# Macaca fascicularis Thiamine-triphosphatase (THTPA)

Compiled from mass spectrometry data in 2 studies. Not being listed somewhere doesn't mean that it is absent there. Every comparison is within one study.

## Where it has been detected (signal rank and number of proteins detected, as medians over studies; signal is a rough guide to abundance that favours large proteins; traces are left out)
* spinal cord	rank 1600 of 5200 (1 study)
* cerebral cortex	rank 2300 of 5300 (1 study)

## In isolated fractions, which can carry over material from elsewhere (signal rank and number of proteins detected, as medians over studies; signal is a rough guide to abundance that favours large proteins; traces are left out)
* cerebral cortex, synaptosomes	rank 790 of 7900 (1 study)